## Mus musculus tRNA (cytosine(72)-C(5))-methyltransferase NSUN6 (Nsun6) [Q7TS68]

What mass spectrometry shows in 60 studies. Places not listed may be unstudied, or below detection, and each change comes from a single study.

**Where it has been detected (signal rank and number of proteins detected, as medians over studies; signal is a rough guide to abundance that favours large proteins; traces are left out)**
* quadriceps muscle [rank 720 of 3100 (1 study)]
* subcutaneous adipose tissue [rank 2400 of 8700 (1 study)]
* visceral adipose tissue [rank 2600 of 8700 (1 study)]
* mini-oocytes [rank 2500 of 6000 (1 study)]
* cortical GFP-negative cells [rank 2300 of 4700 (1 study)]
* nucleus pulposus [rank 2500 of 4300 (1 study)]
* lung fibroblasts [rank 3400 of 7100 (1 study)]
* brown adipose tissue [rank 3600 of 7900 (1 study)]
* spermatocytes [rank 3500 of 7000 (1 study)]
* lymph node T cells [rank 3600 of 7000 (1 study)]
* spermatogonia [rank 3900 of 7300 (1 study)]
* pluripotent stem cells [rank 4000 of 7000 (1 study)]
* testis [rank 4800 of 9600 (2 studies, 3900 to 5800)]
* neural progenitor cells [rank 4000 of 6300 (1 study)]
* B cells [rank 4300 of 7200 (2 studies, 4200 to 4400)]
* microglia [rank 4300 of 7000 (3 studies, 3900 to 6300)]
* spleen [rank 4500 of 7600 (2 studies, 3600 to 5400)]
* CD4+ T cells [rank 4400 of 7100 (3 studies, 4400 to 5000)]
* sciatic nerve [rank 4400 of 7000 (3 studies, 4400 to 4700)]
* liver [rank 4600 of 7600 (6 studies, 1900 to 5700)]
* cortex [rank 4300 of 6700 (1 study)]
* bone marrow inflammatory monocytes [rank 4300 of 6700 (1 study)]
* CD8+ T cells [rank 4600 of 7500 (2 studies, 4500 to 4700)]
* hippocampus [rank 4500 of 6800 (1 study)]
* podocytes [rank 4700 of 7400 (1 study)]
* spinal cord stem cell cultures [rank 4800 of 7700 (1 study)]
* blood progenitor cells [rank 5000 of 8300 (1 study)]
* cortical neurons [rank 4600 of 6900 (1 study)]
* kidney [rank 5200 of 8700 (2 studies, 4500 to 5900)]
* round spermatids [rank 4700 of 7000 (1 study)]
* glomeruli [rank 5600 of 9700 (1 study)]
* embryonic fibroblasts [rank 4800 of 7100 (4 studies, 4000 to 6300)]
* B16-F10 cells [rank 4800 of 7400 (1 study)]
* NIH-3T3 cells [rank 4700 of 6800 (1 study)]
* thymus [rank 5100 of 8000 (1 study)]
* posterior presomitic mesoderm [rank 5000 of 7400 (1 study)]
* intestinal epithelial cells [rank 5000 of 7300 (1 study)]
* IMG microglial cells [rank 5300 of 8100 (1 study)]
* anterior presomitic mesoderm [rank 5100 of 7500 (1 study)]
* brain [rank 6100 of 11000 (1 study)]
* BV-2 cells [rank 5400 of 8100 (1 study)]
* forebrain [rank 5200 of 7600 (1 study)]
* somites [rank 5200 of 7500 (1 study)]
* lung [rank 6100 of 9400 (2 studies, 5900 to 6200)]

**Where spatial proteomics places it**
* cytoplasm [liver]

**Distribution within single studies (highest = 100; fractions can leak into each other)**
* microglia 100, cultured microglia 42, BV-2 cells 38
* fractions of neural stem cells: cytosol 100, whole 47, nucleus 42

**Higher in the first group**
* rapamycin vs no rapamycin, both with anti-IgM + anti-CD40 + IL-4 [primary B cells from mouse lymph nodes, activated in culture]: 3.1× (n=3)
* MYCi361 vs untreated, both activated [primary B cells from mouse lymph nodes]: 1.8× (n=3)
* Usp30 knockout vs wild type, IL-2 maintained [in vitro activated cytotoxic T lymphocytes from mouse, maintained in IL-2]: 1.5× (n=4)
* Ndufs4 knockout vs non-targeting control [allograft tumors of mouse melanoma cells grown in C57BL/6 mice]: 1.4× (n=4)
* 4F mini-oocytes (day 21) vs in vivo fully grown oocytes [oocyte-like cells (mini-oocytes) induced in culture from mouse embryonic stem cells vs fully grown oocytes collected from ovaries of mice]: 5.2× (n=3)
* 8F mini-oocytes (day 21) vs in vivo fully grown oocytes [oocyte-like cells (mini-oocytes) induced in culture from mouse embryonic stem cells vs fully grown oocytes collected from ovaries of mice]: 3.8× (n=3)

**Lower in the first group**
* activated vs naive [primary B cells from mouse lymph nodes]: 2× (n=3)
* anti-CD40 (40 h) vs naive [B cells purified from lymph nodes of adult C57BL/6 mice]: 1.6× (n=3)
* anti-IgM + anti-CD40 (40 h) vs naive [B cells purified from lymph nodes of adult C57BL/6 mice]: 2.3× (n=3)
* anti-IgM + anti-CD40 + IL-4 (40 h) vs naive [B cells purified from lymph nodes of adult C57BL/6 mice]: 1.5× (n=3)
* Compound 27 Elovl1 inhibitor (7 days) vs vehicle [membrane fraction of bone marrow cells from INR leukemic mice co-cultured with bone marrow endothelial cells]: 1.8× (n=3)
* high-fat diet-induced obesity vs chow-fed control [inguinal white adipose tissue of adult male C57BL/6J mice]: quantified only in chow control (n=5)
* cold (5 °C) vs thermoneutral (30 °C), 3 weeks [liver of male C57BL/6J mice]: 1.8× (n=8)
* postnatal day 5 vs day 2 [oocytes isolated from mouse ovaries]: 2.7× (n=6)
* early diplotene vs late pachytene spermatocytes [sorted male germ cells from mouse testis]: 2.5× (n=3)

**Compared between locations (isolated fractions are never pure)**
* GFP-positive interneurons vs GFP-negative cells, both sham [Mus musculus]: 2.6× lower (n=6)
* nucleus vs cytosol [mouse neural stem cells]: 2.4× lower (n=4)